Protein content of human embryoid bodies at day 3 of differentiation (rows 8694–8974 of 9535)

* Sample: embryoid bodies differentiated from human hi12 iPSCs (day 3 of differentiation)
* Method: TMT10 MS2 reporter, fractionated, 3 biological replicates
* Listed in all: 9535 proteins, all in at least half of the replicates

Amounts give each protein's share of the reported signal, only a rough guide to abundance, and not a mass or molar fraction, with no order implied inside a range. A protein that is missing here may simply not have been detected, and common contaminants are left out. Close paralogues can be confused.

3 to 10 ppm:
{"gene": "ABTB2", "accession": "Q8N961"}
{"gene": "ADAM19", "accession": "Q9H013"}
{"gene": "ADAM22", "accession": "Q9P0K1"}
{"gene": "ADAMTSL4", "accession": "Q6UY14"}
{"gene": "ADARB1", "accession": "P78563"}
{"gene": "AKAP5", "accession": "P24588"}
{"gene": "ALPG/ALPP", "accession": "P10696"}
{"gene": "ANGPTL2", "accession": "Q9UKU9"}
{"gene": "AP5S1", "accession": "Q9NUS5"}
{"gene": "APLNR", "accession": "P35414"}
{"gene": "ARLN", "accession": "Q8WVX3"}
{"gene": "ARSA", "accession": "P15289"}
{"gene": "ART5", "accession": "Q96L15"}
{"gene": "ATP6V1G2", "accession": "O95670"}
{"gene": "ATXN7L2", "accession": "Q5T6C5"}
{"gene": "BBS9", "accession": "Q3SYG4"}
{"gene": "BMERB1", "accession": "H3BU79"}
{"gene": "BRSK1", "accession": "Q8TDC3"}
{"gene": "BTBD8", "accession": "Q5XKL5"}
{"gene": "C9orf40", "accession": "Q8IXQ3"}
{"gene": "CBY1", "accession": "Q9Y3M2"}
{"gene": "CCDC112", "accession": "Q8NEF3"}
{"gene": "CCM2", "accession": "Q9BSQ5"}
{"gene": "CCNC", "accession": "P24863"}
{"gene": "CCNE1", "accession": "P24864"}
{"gene": "CKM", "accession": "P06732"}
{"gene": "CNTNAP3/CNTNAP3B", "accession": "Q9BZ76"}
{"gene": "CPQ", "accession": "Q9Y646"}
{"gene": "CREB3L1", "accession": "Q96BA8"}
{"gene": "CREBZF", "accession": "Q9NS37"}
{"gene": "CUZD1", "accession": "Q86UP6"}
{"gene": "CYTH1", "accession": "Q15438"}
{"gene": "CYTH3", "accession": "O43739"}
{"gene": "DACT1", "accession": "Q9NYF0"}
{"gene": "DCAF4", "accession": "Q8WV16"}
{"gene": "DGAT1", "accession": "O75907"}
{"gene": "DIPK1B", "accession": "Q5VUD6"}
{"gene": "DLG2", "accession": "Q15700"}
{"gene": "DOCK9", "accession": "H0Y572"}
{"gene": "DYNLT3", "accession": "P51808"}
{"gene": "DZIP1", "accession": "Q86YF9"}
{"gene": "EFR3B", "accession": "Q9Y2G0"}
{"gene": "EFS", "accession": "O43281"}
{"gene": "EID2", "accession": "Q8N6I1"}
{"gene": "EMP3", "accession": "P54852"}
{"gene": "ETV5/ETV4", "accession": "P41161"}
{"gene": "FAIM", "accession": "Q9NVQ4"}
{"gene": "FAM171A1", "accession": "Q5VUB5"}
{"gene": "FBXL3", "accession": "Q9UKT7"}
{"gene": "FBXO10", "accession": "Q9UK96"}
{"gene": "FOXN2", "accession": "P32314"}
{"gene": "FRS2", "accession": "Q8WU20"}
{"gene": "GAREM1", "accession": "Q9H706"}
{"gene": "GBP2", "accession": "P32456"}
{"gene": "GRHL1", "accession": "Q9NZI5"}
{"gene": "GSKIP", "accession": "Q9P0R6"}
{"gene": "HAGHL", "accession": "Q6PII5"}
{"gene": "HIVEP1", "accession": "P15822"}
{"gene": "HPSE", "accession": "Q9Y251"}
{"gene": "IFT43", "accession": "Q96FT9"}
{"gene": "IGLL5/IGLC1", "accession": "B9A064"}
{"gene": "IGLON5", "accession": "A6NGN9"}
{"gene": "IMMP1L", "accession": "Q96LU5"}
{"gene": "INAFM2", "accession": "P0DMQ5"}
{"gene": "INTS6L", "accession": "Q5JSJ4"}
{"gene": "KCTD13", "accession": "Q8WZ19"}
{"gene": "KLHL23", "accession": "Q8NBE8"}
{"gene": "KRCC1", "accession": "Q9NPI7"}
{"gene": "LDOC1", "accession": "O95751"}
{"gene": "LGALS7", "accession": "P47929"}
{"gene": "M0R2C6", "accession": "M0R2C6"}
{"gene": "MAFK", "accession": "O60675"}
{"gene": "MCFD2", "accession": "Q8NI22"}
{"gene": "MEX3B", "accession": "Q6ZN04"}
{"gene": "MIIP", "accession": "Q5JXC2"}
{"gene": "MKS1", "accession": "Q9NXB0"}
{"gene": "MLXIP", "accession": "Q9HAP2"}
{"gene": "MMP16", "accession": "P51512"}
{"gene": "MON1A", "accession": "Q86VX9"}
{"gene": "MST1", "accession": "P26927"}
{"gene": "MT-ND1", "accession": "P03886"}
{"gene": "MTSS2", "accession": "Q765P7"}
{"gene": "MUS81", "accession": "Q96NY9"}
{"gene": "MX1", "accession": "P20591"}
{"gene": "MYH11", "accession": "P35749"}
{"gene": "NCAN", "accession": "O14594"}
{"gene": "NFE2L3", "accession": "Q9Y4A8"}
{"gene": "NPIPA9/NPIPA3/NPIPA8/…", "accession": "A0A0B4J1W7"}
{"gene": "NUDT22", "accession": "Q9BRQ3"}
{"gene": "OAS3", "accession": "Q9Y6K5"}
{"gene": "PARP8", "accession": "Q8N3A8"}
{"gene": "PELI1", "accession": "Q96FA3"}
{"gene": "PEX12", "accession": "O00623"}
{"gene": "PHLDA3", "accession": "Q9Y5J5"}
{"gene": "PI16", "accession": "Q6UXB8"}
{"gene": "PIGO", "accession": "Q8TEQ8"}
{"gene": "POU3F1", "accession": "Q03052"}
{"gene": "PRELID3B", "accession": "Q9Y3B1"}
{"gene": "PRR15", "accession": "Q8IV56"}
{"gene": "PSMB10", "accession": "P40306"}
{"gene": "PTP4A1", "accession": "Q93096"}
{"gene": "RFLNA", "accession": "Q6ZTI6"}
{"gene": "RNASEL", "accession": "Q05823"}
{"gene": "RNF166", "accession": "Q96A37"}
{"gene": "RXYLT1", "accession": "Q9Y2B1"}
{"gene": "SARG", "accession": "Q9BW04"}
{"gene": "SCARF2", "accession": "Q96GP6"}
{"gene": "SDHAF2", "accession": "Q9NX18"}
{"gene": "SEC14L4", "accession": "Q9UDX3"}
{"gene": "SETD9", "accession": "Q8NE22"}
{"gene": "SH2B2", "accession": "O14492"}
{"gene": "SH2D3C", "accession": "Q8N5H7"}
{"gene": "SH2D5", "accession": "Q6ZV89"}
{"gene": "SH3BGRL2", "accession": "Q9UJC5"}
{"gene": "SHROOM4", "accession": "Q9ULL8"}
{"gene": "SLC16A7", "accession": "O60669"}
{"gene": "SLC26A11", "accession": "Q86WA9"}
{"gene": "SLC6A9", "accession": "J3KPA5"}
{"gene": "SLCO2A1", "accession": "Q92959"}
{"gene": "SLF2", "accession": "Q8IX21"}
{"gene": "SLITRK4", "accession": "Q8IW52"}
{"gene": "SLX4IP", "accession": "Q5VYV7"}
{"gene": "SMIM7", "accession": "Q9BQ49"}
{"gene": "SNCAIP", "accession": "Q9Y6H5"}
{"gene": "SRGAP3", "accession": "O43295"}
{"gene": "ST3GAL4", "accession": "Q11206"}
{"gene": "ST3GAL6", "accession": "Q9Y274"}
{"gene": "SYDE2", "accession": "Q5VT97"}
{"gene": "SYT7", "accession": "O43581"}
{"gene": "TAPT1", "accession": "Q6NXT6"}
{"gene": "TBC1D8", "accession": "O95759"}
{"gene": "THBS3", "accession": "P49746"}
{"gene": "THEM4", "accession": "Q5T1C6"}
{"gene": "TMEM132B", "accession": "Q14DG7"}
{"gene": "TMEM186", "accession": "Q96B77"}
{"gene": "TMEM30B", "accession": "Q3MIR4"}
{"gene": "TNFRSF1A", "accession": "P19438"}
{"gene": "TNIP2", "accession": "Q8NFZ5"}
{"gene": "TPCN1", "accession": "Q9ULQ1"}
{"gene": "TRIM35", "accession": "Q9UPQ4"}
{"gene": "TSPAN5", "accession": "P62079"}
{"gene": "TSPYL4", "accession": "Q9UJ04"}
{"gene": "TUSC2", "accession": "O75896"}
{"gene": "UBE2Q2", "accession": "Q8WVN8"}
{"gene": "USP12", "accession": "O75317"}
{"gene": "WDR90", "accession": "Q96KV7"}
{"gene": "WFDC2", "accession": "Q14508"}
{"gene": "ZBTB34", "accession": "Q8NCN2"}
{"gene": "ZFHX3", "accession": "Q15911"}
{"gene": "ZFP1", "accession": "Q6P2D0"}
{"gene": "ZFYVE27", "accession": "Q5T4F4"}
{"gene": "ZMIZ2", "accession": "Q8NF64"}
{"gene": "ZMYND19", "accession": "Q96E35"}
{"gene": "ZNF136", "accession": "P52737"}
{"gene": "ZNF16", "accession": "P17020"}
{"gene": "ZNF267", "accession": "Q14586"}
{"gene": "ZNF385A", "accession": "Q96PM9"}
{"gene": "ZNF518B", "accession": "Q9C0D4"}
{"gene": "ZNF557", "accession": "Q8N988"}
{"gene": "ZNF566", "accession": "Q969W8"}
{"gene": "ZNF669", "accession": "Q96BR6"}
{"gene": "ZNF675", "accession": "Q8TD23"}
{"gene": "ZNF678", "accession": "Q5SXM1"}
{"gene": "ZNF730", "accession": "Q6ZMV8"}
{"gene": "ZNF738", "accession": "Q8NE65"}
{"gene": "ZNF746/ZNF767P/ZNF783", "accession": "Q6NUN9"}
{"gene": "ZNF775", "accession": "Q96BV0"}
{"gene": "ZNF776", "accession": "Q68DI1"}
{"gene": "ZNF805", "accession": "Q5CZA5"}
{"gene": "ZNF852", "accession": "Q6ZMS4"}
{"gene": "ZSCAN2", "accession": "Q7Z7L9"}
{"gene": "ZSCAN29", "accession": "Q8IWY8"}

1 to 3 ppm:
{"gene name": "ABI3", "protein id": "Q9P2A4"}
{"gene name": "AGPAT3", "protein id": "Q9NRZ7"}
{"gene name": "ANO1", "protein id": "Q5XXA6"}
{"gene name": "ANXA9", "protein id": "O76027"}
{"gene name": "ARHGEF17", "protein id": "Q96PE2"}
{"gene name": "ATP6V0A4", "protein id": "Q9HBG4"}
{"gene name": "AXIN1", "protein id": "O15169"}
{"gene name": "AZIN1", "protein id": "O14977"}
{"gene name": "B3GALT1", "protein id": "Q9Y5Z6"}
{"gene name": "B4GALT6", "protein id": "Q9UBX8"}
{"gene name": "CBX8", "protein id": "Q9HC52"}
{"gene name": "CCNF", "protein id": "P41002"}
{"gene name": "CER1", "protein id": "O95813"}
{"gene name": "CHPT1", "protein id": "Q8WUD6"}
{"gene name": "CLDN3", "protein id": "O15551"}
{"gene name": "CLIP3", "protein id": "Q96DZ5"}
{"gene name": "COA5", "protein id": "Q86WW8"}
{"gene name": "COQ10B/COQ10A", "protein id": "Q9H8M1"}
{"gene name": "COX6A1", "protein id": "P12074"}
{"gene name": "CSGALNACT2", "protein id": "Q8N6G5"}
{"gene name": "CSMD2", "protein id": "Q7Z408"}
{"gene name": "CSNK1G1", "protein id": "Q9HCP0"}
{"gene name": "CTDSP1", "protein id": "Q9GZU7"}
{"gene name": "DGKQ", "protein id": "P52824"}
{"gene name": "DNAAF4", "protein id": "Q8WXU2"}
{"gene name": "DNASE1L1", "protein id": "P49184"}
{"gene name": "DPP10", "protein id": "Q8N608"}
{"gene name": "DPP6", "protein id": "P42658"}
{"gene name": "DUSP6", "protein id": "Q16828"}
{"gene name": "EDEM1", "protein id": "Q92611"}
{"gene name": "EEPD1", "protein id": "Q7L9B9"}
{"gene name": "FAM171B", "protein id": "Q6P995"}
{"gene name": "FILIP1L", "protein id": "Q4L180"}
{"gene name": "FOXO4", "protein id": "P98177"}
{"gene name": "GAS2L1", "protein id": "Q99501"}
{"gene name": "GLB1L2", "protein id": "Q8IW92"}
{"gene name": "GLIPR1", "protein id": "P48060"}
{"gene name": "GPAT3", "protein id": "Q53EU6"}
{"gene name": "GSDMA", "protein id": "Q96QA5"}
{"gene name": "HAS3", "protein id": "O00219"}
{"gene name": "IL1RAP", "protein id": "Q9NPH3"}
{"gene name": "IRS4", "protein id": "O14654"}
{"gene name": "KCTD20", "protein id": "Q7Z5Y7"}
{"gene name": "KCTD8", "protein id": "Q6ZWB6"}
{"gene name": "KIAA0232", "protein id": "Q92628"}
{"gene name": "KLHL17", "protein id": "Q6TDP4"}
{"gene name": "KRBA1", "protein id": "A5PL33"}
{"gene name": "LAMTOR5", "protein id": "O43504"}
{"gene name": "LATS2", "protein id": "Q9NRM7"}
{"gene name": "LIPT1", "protein id": "Q9Y234"}
{"gene name": "LIX1L", "protein id": "Q8IVB5"}
{"gene name": "LUM", "protein id": "P51884"}
{"gene name": "MAP7D2", "protein id": "Q96T17"}
{"gene name": "MAST3", "protein id": "O60307"}
{"gene name": "MATN3", "protein id": "O15232"}
{"gene name": "MDM4", "protein id": "O15151"}
{"gene name": "MXRA7", "protein id": "P84157"}
{"gene name": "NDN", "protein id": "Q99608"}
{"gene name": "NPHP3", "protein id": "Q7Z494"}
{"gene name": "NSUN5P2", "protein id": "Q63ZY6"}
{"gene name": "ODAD4", "protein id": "Q96NG3"}
{"gene name": "PDZD2", "protein id": "O15018"}
{"gene name": "PEX16", "protein id": "Q9Y5Y5"}
{"gene name": "PHLPP2", "protein id": "Q6ZVD8"}
{"gene name": "PIGQ", "protein id": "Q9BRB3"}
{"gene name": "PIGR", "protein id": "P01833"}
{"gene name": "PLCXD3", "protein id": "Q63HM9"}
{"gene name": "PPARD", "protein id": "Q03181"}
{"gene name": "PTK2B", "protein id": "Q14289"}
{"gene name": "RAD51B", "protein id": "O15315"}
{"gene name": "RBAK", "protein id": "Q9NYW8"}
{"gene name": "REPIN1", "protein id": "Q9BWE0"}
{"gene name": "RIN1", "protein id": "Q13671"}
{"gene name": "SAMD4A", "protein id": "Q9UPU9"}
{"gene name": "SDK1", "protein id": "Q7Z5N4"}
{"gene name": "SERPINB5", "protein id": "P36952"}
{"gene name": "SLC2A6", "protein id": "Q9UGQ3"}
{"gene name": "SPATC1L", "protein id": "Q9H0A9"}
{"gene name": "SRD5A3", "protein id": "Q9H8P0"}
{"gene name": "SREBF1", "protein id": "P36956"}
{"gene name": "STK32C", "protein id": "Q86UX6"}
{"gene name": "STYXL1", "protein id": "Q9Y6J8"}
{"gene name": "SYNGR3", "protein id": "O43761"}
{"gene name": "SYT11", "protein id": "Q9BT88"}
{"gene name": "TAB3", "protein id": "Q8N5C8"}
{"gene name": "TCTN2", "protein id": "Q96GX1"}
{"gene name": "TMEM132A", "protein id": "Q24JP5"}
{"gene name": "TNFAIP3", "protein id": "P21580"}
{"gene name": "TRAF3IP2", "protein id": "O43734"}
{"gene name": "TTC39A", "protein id": "Q5SRH9"}
{"gene name": "TUBD1", "protein id": "Q9UJT1"}
{"gene name": "TUBE1", "protein id": "Q9UJT0"}
{"gene name": "UNC5D", "protein id": "Q6UXZ4"}
{"gene name": "USP51", "protein id": "Q70EK9"}
{"gene name": "UTP14C", "protein id": "Q5TAP6"}
{"gene name": "VCPKMT", "protein id": "Q9H867"}
{"gene name": "YDJC", "protein id": "A8MPS7"}
{"gene name": "ZCCHC14", "protein id": "Q8WYQ9"}
{"gene name": "ZFAT", "protein id": "Q9P243"}
{"gene name": "ZNF234", "protein id": "Q14588"}
{"gene name": "ZNF335", "protein id": "Q9H4Z2"}
{"gene name": "ZNF358", "protein id": "Q9NW07"}
{"gene name": "ZNF408", "protein id": "Q9H9D4"}
{"gene name": "ZNF511", "protein id": "Q8NB15"}
{"gene name": "ZNF711", "protein id": "Q9Y462"}
{"gene name": "ZNF721", "protein id": "Q8TF20"}
{"gene name": "ZNF74", "protein id": "Q16587"}
{"gene name": "ZNF771", "protein id": "Q7L3S4"}
{"gene name": "ZSWIM3", "protein id": "Q96MP5"}